**Proteome of pooled Type II fibres from human vastus lateralis before resistance training [1-529 of 2118]**

Single fibres were dissected from freeze-dried thigh muscle biopsies of healthy, moderately trained young men and typed by dot blot for fast (MYH2) or slow (MYH7) myosin. Fibres containing both isoforms were discarded, and six pure fast-twitch (Type II) fibres per person were pooled and measured by label-free DIA proteomics. These biopsies were taken before a 4-week whole-body resistance training programme.

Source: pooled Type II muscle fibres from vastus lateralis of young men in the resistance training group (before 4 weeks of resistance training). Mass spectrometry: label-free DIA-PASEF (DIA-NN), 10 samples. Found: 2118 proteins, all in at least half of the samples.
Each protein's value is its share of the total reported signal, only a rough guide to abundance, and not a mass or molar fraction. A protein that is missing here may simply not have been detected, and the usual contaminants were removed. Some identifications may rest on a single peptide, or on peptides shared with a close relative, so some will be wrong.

| rank | gene | amount (ppm) |
| --- | --- | --- |
| 1 | ACTA1 | 38000 |
| 2 | MYL1 | 32000 |
| 3 | MB | 30000 |
| 4 | MYH2 | 29000 |
| 5 | TNNT3 | 25000 |
| 6 | TPI1 | 21000 |
| 7 | HBB | 20000 |
| 8 | HBA1 | 19000 |
| 9 | CKM | 17000 |
| 10 | GAPDH | 16000 |
| 11 | CA3 | 13000 |
| 12 | MYL11 | 13000 |
| 13 | ENO3 | 12000 |
| 14 | ATP2A1 | 12000 |
| 15 | PGAM2 | 12000 |
| 16 | TPM1 | 11000 |
| 17 | LGALS1 | 11000 |
| 18 | ATP5F1B | 11000 |
| 19 | MYBPC1 | 11000 |
| 20 | LDHA | 10000 |
| 21 | MDH1 | 10000 |
| 22 | AK1 | 10000 |
| 23 | FHL1 | 10000 |
| 24 | PYGM | 9900 |
| 25 | TNNI2 | 9300 |
| 26 | ALDOA | 9100 |
| 27 | PKM | 7800 |
| 28 | TNNC2 | 6900 |
| 29 | ALB | 6000 |
| 30 | ACTN2 | 5900 |
| 31 | CKMT2 | 5700 |
| 32 | ACTN3 | 5400 |
| 33 | PGK1 | 5200 |
| 34 | LDB3 | 5000 |
| 35 | CASQ1 | 4500 |
| 36 | DES | 4400 |
| 37 | UQCRB | 4300 |
| 38 | ACO2 | 4100 |
| 39 | MDH2 | 4000 |
| 40 | VDAC1 | 3900 |
| 41 | HSPA8 | 3800 |
| 42 | MYOM2 | 3700 |
| 43 | MYH7 | 3700 |
| 44 | NIPSNAP2 | 3600 |
| 45 | FLNC | 3500 |
| 46 | FABP3 | 3500 |
| 47 | CS | 3300 |
| 48 | GOT1 | 3300 |
| 49 | CRYAB | 3300 |
| 50 | PDLIM5 | 3200 |
| 51 | HBD | 3200 |
| 52 | IGHG1 | 3100 |
| 53 | MYOT | 3100 |
| 54 | ATP5F1A | 3100 |
| 55 | TCAP | 3000 |
| 56 | ACTBL2 | 3000 |
| 57 | TPM2 | 2900 |
| 58 | PDLIM3 | 2900 |
| 59 | COX4I1 | 2800 |
| 60 | NEB | 2800 |
| 61 | IDH2 | 2800 |
| 62 | HSPB6 | 2700 |
| 63 | PFKM | 2700 |
| 64 | MYOZ1 | 2700 |
| 65 | S100A9 | 2600 |
| 66 | GPI | 2600 |
| 67 | PRDX3 | 2500 |
| 68 | DBI | 2500 |
| 69 | GPD1 | 2400 |
| 70 | PADI2 | 2400 |
| 71 | PRDX2 | 2400 |
| 72 | PGM1 | 2300 |
| 73 | GLO1 | 2300 |
| 74 | COX6B1 | 2300 |
| 75 | TXN | 2300 |
| 76 | MT-CO2 | 2300 |
| 77 | ACAT1 | 2200 |
| 78 | ATP5PD | 2200 |
| 79 | NDUFS1 | 2200 |
| 80 | COX5B | 2200 |
| 81 | VDAC2 | 2200 |
| 82 | UQCRC1 | 2200 |
| 83 | PRDX6 | 2100 |
| 84 | MYOM1 | 2100 |
| 85 | ENO1 | 2100 |
| 86 | PDHB | 2100 |
| 87 | ANXA6 | 2100 |
| 88 | DECR1 | 2000 |
| 89 | SERPINA1 | 2000 |
| 90 | TUBB4B | 2000 |
| 91 | AAMDC | 1900 |
| 92 | HSPB1 | 1900 |
| 93 | KLHL41 | 1900 |
| 94 | SOD1 | 1900 |
| 95 | ACYP2 | 1900 |
| 96 | VDAC3 | 1900 |
| 97 | AKR1B1 | 1900 |
| 98 | YWHAG | 1800 |
| 99 | AGL | 1800 |
| 100 | HSPA9 | 1800 |
| 101 | POTEI | 1800 |
| 102 | IGKC | 1800 |
| 103 | SLC25A4 | 1800 |
| 104 | TTN | 1800 |
| 105 | MYH1 | 1800 |
| 106 | ALDOC | 1700 |
| 107 | PEBP1 | 1700 |
| 108 | ACADM | 1700 |
| 109 | CFL2 | 1700 |
| 110 | NDUFA4 | 1700 |
| 111 | PARK7 | 1700 |
| 112 | EEF1A2 | 1700 |
| 113 | SDHB | 1700 |
| 114 | TUBB | 1600 |
| 115 | TF | 1600 |
| 116 | GOT2 | 1600 |
| 117 | ACADVL | 1600 |
| 118 | AMPD1 | 1600 |
| 119 | NDUFA8 | 1600 |
| 120 | PDLIM7 | 1600 |
| 121 | H2BC12 | 1500 |
| 122 | NDUFB9 | 1500 |
| 123 | HSPA2 | 1500 |
| 124 | PFN1 | 1500 |
| 125 | HSPE1 | 1500 |
| 126 | UGP2 | 1500 |
| 127 | S100A1 | 1500 |
| 128 | GSTM2 | 1500 |
| 129 | CA2 | 1500 |
| 130 | CA1 | 1500 |
| 131 | SRL | 1500 |
| 132 | ATP5ME | 1400 |
| 133 | HSPA1A | 1400 |
| 134 | ATP5MK | 1400 |
| 135 | CALM1 | 1400 |
| 136 | PRDX1 | 1400 |
| 137 | UQCRFS1 | 1400 |
| 138 | IGHA1 | 1400 |
| 139 | MYBPC2 | 1400 |
| 140 | OGDH | 1400 |
| 141 | COX5A | 1400 |
| 142 | FBP2 | 1300 |
| 143 | HSP90AB1 | 1300 |
| 144 | MYOZ3 | 1300 |
| 145 | COX7A1 | 1300 |
| 146 | NDUFB4 | 1300 |
| 147 | HADHA | 1200 |
| 148 | HADH | 1200 |
| 149 | SUCLA2 | 1200 |
| 150 | ANXA5 | 1200 |
| 151 | ATP5MF | 1200 |
| 152 | HSP90AA1 | 1200 |
| 153 | FTH1 | 1200 |
| 154 | SUCLG1 | 1200 |
| 155 | CASQ2 | 1100 |
| 156 | DLD | 1100 |
| 157 | MYL2 | 1100 |
| 158 | ACSL1 | 1100 |
| 159 | BIN1 | 1100 |
| 160 | HADHB | 1100 |
| 161 | ECI1 | 1100 |
| 162 | NUTF2 | 1100 |
| 163 | TUBA4A | 1100 |
| 164 | PCBD2 | 1100 |
| 165 | SOD2 | 1000 |
| 166 | H2AC4 | 1000 |
| 167 | PRDX5 | 1000 |
| 168 | ATP5PO | 1000 |
| 169 | TRIM72 | 1000 |
| 170 | CISD1 | 1000 |
| 171 | ESD | 1000 |
| 172 | ECH1 | 1000 |
| 173 | COL6A2 | 990 |
| 174 | S100A8 | 980 |
| 175 | NT5C3A | 980 |
| 176 | ECHS1 | 980 |
| 177 | APOA1 | 980 |
| 178 | NDUFS5 | 970 |
| 179 | ACTB | 970 |
| 180 | TMOD4 | 960 |
| 181 | NDUFV2 | 950 |
| 182 | IGLC2 | 950 |
| 183 | P4HB | 940 |
| 184 | DLST | 920 |
| 185 | NDUFA10 | 920 |
| 186 | ACADS | 910 |
| 187 | NDUFV1 | 900 |
| 188 | LDHB | 890 |
| 189 | SAR1B | 880 |
| 190 | QDPR | 880 |
| 191 | ETFB | 880 |
| 192 | UQCRC2 | 860 |
| 193 | CSRP3 | 840 |
| 194 | GSTP1 | 830 |
| 195 | COQ9 | 830 |
| 196 | PPIA | 820 |
| 197 | GYS1 | 810 |
| 198 | MIF | 810 |
| 199 | HSPB7 | 810 |
| 200 | ATP5F1C | 800 |
| 201 | LMNA | 800 |
| 202 | ADSS1 | 800 |
| 203 | NPEPPS | 790 |
| 204 | ALDH4A1 | 790 |
| 205 | NNT | 780 |
| 206 | TPM3 | 770 |
| 207 | HINT1 | 760 |
| 208 | FH | 760 |
| 209 | PCMT1 | 760 |
| 210 | YWHAE | 750 |
| 211 | GPD1L | 740 |
| 212 | MYL3 | 740 |
| 213 | RPS27A | 740 |
| 214 | VIM | 730 |
| 215 | ENO2 | 720 |
| 216 | CYC1 | 720 |
| 217 | RTN2 | 710 |
| 218 | AIFM1 | 700 |
| 219 | ANKRD2 | 690 |
| 220 | S100A13 | 690 |
| 221 | NDUFB3 | 680 |
| 222 | HSPB8 | 680 |
| 223 | HSPD1 | 670 |
| 224 | YWHAZ | 670 |
| 225 | DYNLL2 | 660 |
| 226 | DDAH1 | 660 |
| 227 | NDUFAB1 | 660 |
| 228 | C1QBP | 660 |
| 229 | DLAT | 660 |
| 230 | COX7A2 | 630 |
| 231 | GSTM3 | 630 |
| 232 | A0A0B4J2D5 | 630 |
| 233 | SYNPO2 | 620 |
| 234 | GDI2 | 620 |
| 235 | PPP2CB | 620 |
| 236 | ACOT2 | 610 |
| 237 | TNNT1 | 610 |
| 238 | CYCS | 610 |
| 239 | SLC25A3 | 610 |
| 240 | DUSP3 | 610 |
| 241 | EEF1G | 600 |
| 242 | IMMT | 600 |
| 243 | OLA1 | 600 |
| 244 | ADPRHL1 | 590 |
| 245 | LMCD1 | 590 |
| 246 | PDHX | 590 |
| 247 | TATDN1 | 580 |
| 248 | RAB1B | 570 |
| 249 | SYNM | 570 |
| 250 | MSN | 560 |
| 251 | CAPZB | 560 |
| 252 | UQCRH | 550 |
| 253 | ATP5PF | 550 |
| 254 | COL6A3 | 540 |
| 255 | SLC25A12 | 540 |
| 256 | ATP5PB | 540 |
| 257 | EEF2 | 540 |
| 258 | APEH | 530 |
| 259 | DYSF | 530 |
| 260 | LYZ | 530 |
| 261 | ALDH9A1 | 530 |
| 262 | CMBL | 520 |
| 263 | PLEC | 520 |
| 264 | CRAT | 520 |
| 265 | HEBP2 | 520 |
| 266 | CAPZA2 | 520 |
| 267 | TUFM | 510 |
| 268 | CHCHD3 | 510 |
| 269 | RPLP2 | 510 |
| 270 | AK2 | 510 |
| 271 | PHB1 | 510 |
| 272 | ETFA | 510 |
| 273 | LYPLA1 | 510 |
| 274 | RAN | 510 |
| 275 | PFN2 | 510 |
| 276 | COL6A1 | 500 |
| 277 | HIBCH | 490 |
| 278 | EEF1D | 490 |
| 279 | NDUFA2 | 490 |
| 280 | COX7C | 490 |
| 281 | ABHD14B | 490 |
| 282 | STBD1 | 480 |
| 283 | MYH3 | 480 |
| 284 | NDUFA13 | 480 |
| 285 | ANXA2 | 480 |
| 286 | FKBP3 | 480 |
| 287 | ALDH6A1 | 480 |
| 288 | ATP5MG | 470 |
| 289 | ALDH1A1 | 460 |
| 290 | NDUFB8 | 460 |
| 291 | LRRC20 | 460 |
| 292 | ATP1A2 | 460 |
| 293 | MACROD1 | 460 |
| 294 | EIF5A | 460 |
| 295 | MYOM3 | 460 |
| 296 | CSTB | 460 |
| 297 | WDR1 | 450 |
| 298 | PHPT1 | 450 |
| 299 | NDUFS2 | 450 |
| 300 | TALDO1 | 450 |
| 301 | SELENBP1 | 450 |
| 302 | COX6C | 450 |
| 303 | STIP1 | 440 |
| 304 | POTEF | 440 |
| 305 | MT-ATP8 | 440 |
| 306 | IGHG2 | 440 |
| 307 | ACAA2 | 440 |
| 308 | GSN | 440 |
| 309 | PTGR2 | 440 |
| 310 | PPIF | 440 |
| 311 | HIBADH | 440 |
| 312 | SLC25A11 | 430 |
| 313 | FAM162A | 430 |
| 314 | NDUFA9 | 430 |
| 315 | KLHL40 | 420 |
| 316 | SLIRP | 420 |
| 317 | SDHA | 420 |
| 318 | PSAP | 420 |
| 319 | CAPN3 | 420 |
| 320 | HPX | 420 |
| 321 | C3 | 410 |
| 322 | NDUFB10 | 410 |
| 323 | NAP1L4 | 410 |
| 324 | ST13 | 410 |
| 325 | EIF4H | 410 |
| 326 | PSMD4 | 410 |
| 327 | GAMT | 410 |
| 328 | PDHA1 | 410 |
| 329 | PSMA1 | 410 |
| 330 | CAP2 | 400 |
| 331 | COQ8A | 400 |
| 332 | VAPB | 400 |
| 333 | CAT | 400 |
| 334 | PSMB1 | 400 |
| 335 | EPHX1 | 400 |
| 336 | FABP5 | 400 |
| 337 | GPT | 390 |
| 338 | TNNC1 | 390 |
| 339 | NDUFA7 | 380 |
| 340 | PRKAR1A | 380 |
| 341 | VAPA | 380 |
| 342 | SAMM50 | 380 |
| 343 | HSDL2 | 380 |
| 344 | AZGP1 | 380 |
| 345 | PHKG1 | 380 |
| 346 | EEF1B2 | 380 |
| 347 | GNAI2 | 380 |
| 348 | DCN | 380 |
| 349 | DGLUCY | 380 |
| 350 | MYLK2 | 370 |
| 351 | NDUFA6 | 370 |
| 352 | CARHSP1 | 370 |
| 353 | NDUFS4 | 360 |
| 354 | COX17 | 360 |
| 355 | ETFDH | 350 |
| 356 | SMYD1 | 350 |
| 357 | CUTA | 350 |
| 358 | CKB | 350 |
| 359 | USP14 | 350 |
| 360 | CDH13 | 350 |
| 361 | CYB5R3 | 350 |
| 362 | IDH3A | 350 |
| 363 | SH3BGR | 340 |
| 364 | EIF4A2 | 340 |
| 365 | RAB7A | 340 |
| 366 | GSTT1 | 340 |
| 367 | NDUFS6 | 340 |
| 368 | PPP2R1A | 340 |
| 369 | NDRG2 | 330 |
| 370 | ALDH2 | 330 |
| 371 | PSMA5 | 330 |
| 372 | A2M | 330 |
| 373 | CACNA2D1 | 330 |
| 374 | GYG1 | 330 |
| 375 | SMPX | 330 |
| 376 | HP | 330 |
| 377 | RACK1 | 320 |
| 378 | CALR | 320 |
| 379 | UBA1 | 310 |
| 380 | VCP | 310 |
| 381 | ATP2A2 | 310 |
| 382 | RYR1 | 310 |
| 383 | GRHPR | 310 |
| 384 | PYGB | 300 |
| 385 | GSTO1 | 300 |
| 386 | ATP5F1D | 300 |
| 387 | ARHGDIA | 300 |
| 388 | UQCR10 | 300 |
| 389 | CALU | 300 |
| 390 | BAG3 | 300 |
| 391 | UCHL1 | 300 |
| 392 | APOD | 300 |
| 393 | DDT | 300 |
| 394 | ALDH1B1 | 290 |
| 395 | BSG | 290 |
| 396 | AK3 | 290 |
| 397 | CMC1 | 290 |
| 398 | GGCT | 290 |
| 399 | PREP | 290 |
| 400 | NDUFA3 | 290 |
| 401 | CAPN1 | 280 |
| 402 | UBE2V2 | 280 |
| 403 | HSPA5 | 280 |
| 404 | CAMK2B | 280 |
| 405 | CAPN2 | 280 |
| 406 | NDUFS7 | 280 |
| 407 | NSFL1C | 280 |
| 408 | CFL1 | 280 |
| 409 | NDUFA5 | 280 |
| 410 | BANF1 | 270 |
| 411 | TTR | 270 |
| 412 | YWHAH | 270 |
| 413 | ANXA7 | 270 |
| 414 | COQ3 | 270 |
| 415 | TXN2 | 270 |
| 416 | ALDH1L1 | 270 |
| 417 | RPLP1 | 270 |
| 418 | PRKAR2A | 260 |
| 419 | HSPB2 | 260 |
| 420 | ANXA11 | 260 |
| 421 | TXNL1 | 260 |
| 422 | PSMA6 | 260 |
| 423 | NDUFV3 | 260 |
| 424 | CAMK2G | 260 |
| 425 | TXNDC17 | 250 |
| 426 | RPLP0 | 250 |
| 427 | UBE2N | 250 |
| 428 | SSBP1 | 250 |
| 429 | NQO2 | 250 |
| 430 | LRPPRC | 250 |
| 431 | AFG3L2 | 250 |
| 432 | SYNPO | 250 |
| 433 | UQCRQ | 250 |
| 434 | UNC45B | 250 |
| 435 | FHL3 | 250 |
| 436 | AHCY | 250 |
| 437 | CACNG1 | 250 |
| 438 | CYB5R1 | 250 |
| 439 | NME2 | 250 |
| 440 | ORM2 | 250 |
| 441 | SERPINB1 | 250 |
| 442 | ATP1B1 | 250 |
| 443 | CRYZ | 240 |
| 444 | OXSR1 | 240 |
| 445 | IDI2 | 240 |
| 446 | TST | 240 |
| 447 | ADSL | 240 |
| 448 | FHOD1 | 240 |
| 449 | DMD | 240 |
| 450 | SPR | 240 |
| 451 | HBG1 | 240 |
| 452 | COQ5 | 240 |
| 453 | SERPINA3 | 240 |
| 454 | ALDH5A1 | 240 |
| 455 | CD59 | 230 |
| 456 | CTSD | 230 |
| 457 | NDUFB1 | 230 |
| 458 | ACO1 | 230 |
| 459 | DDOST | 230 |
| 460 | NRAP | 230 |
| 461 | MYBPH | 230 |
| 462 | ADHFE1 | 230 |
| 463 | FGA | 230 |
| 464 | TMEM109 | 230 |
| 465 | TMSB4X | 230 |
| 466 | CCT8 | 230 |
| 467 | NCL | 230 |
| 468 | PHKB | 230 |
| 469 | LUM | 220 |
| 470 | ATIC | 220 |
| 471 | PCYOX1 | 220 |
| 472 | PCBP1 | 220 |
| 473 | MPI | 220 |
| 474 | PDCD5 | 220 |
| 475 | PSMA4 | 220 |
| 476 | CPPED1 | 220 |
| 477 | GLOD4 | 220 |
| 478 | A1BG | 220 |
| 479 | CANX | 220 |
| 480 | FABP4 | 220 |
| 481 | BZW2 | 210 |
| 482 | DHRS7 | 210 |
| 483 | MYL6B | 210 |
| 484 | LAMC1 | 210 |
| 485 | MUSTN1 | 210 |
| 486 | CAVIN1 | 210 |
| 487 | TPT1 | 210 |
| 488 | OBSCN | 210 |
| 489 | NDUFB6 | 210 |
| 490 | ME1 | 210 |
| 491 | PPP2R2A | 210 |
| 492 | NDUFB7 | 200 |
| 493 | IDH1 | 200 |
| 494 | PGRMC2 | 200 |
| 495 | AKR7A2 | 200 |
| 496 | HK1 | 200 |
| 497 | LMNB2 | 200 |
| 498 | ORM1 | 200 |
| 499 | UCHL3 | 200 |
| 500 | RALA | 200 |
| 501 | SLMAP | 200 |
| 502 | PSMB6 | 200 |
| 503 | PSME1 | 200 |
| 504 | CDC37 | 200 |
| 505 | PTGES2 | 190 |
| 506 | RPS12 | 190 |
| 507 | BLVRA | 190 |
| 508 | HSPA4 | 190 |
| 509 | YWHAB | 190 |
| 510 | MTHFD1 | 190 |
| 511 | PGD | 190 |
| 512 | CCT2 | 190 |
| 513 | PHB2 | 190 |
| 514 | NDUFB11 | 190 |
| 515 | COL15A1 | 190 |
| 516 | IARS2 | 190 |
| 517 | HNRNPA2B1 | 190 |
| 518 | OTUB1 | 190 |
| 519 | SCO1 | 190 |
| 520 | ACTN1 | 190 |
| 521 | NID2 | 190 |
| 522 | HNRNPDL | 190 |
| 523 | MAP1LC3B2 | 190 |
| 524 | HSPG2 | 180 |
| 525 | SUCLG2 | 180 |
| 526 | PSMA3 | 180 |
| 527 | SYNCRIP | 180 |
| 528 | PGP | 180 |
| 529 | RAD23A | 180 |

Fast-twitch isoforms dominate (MYH2, MYL1, TNNT3, TNNI2, TNNC2, MYL11, ATP2A1, ACTN3), together with glycolytic enzymes such as GAPDH, TPI1, ENO3, PGAM2 and LDHA. Haemoglobin and albumin come from blood and interstitial fluid adhering to the dissected fibres.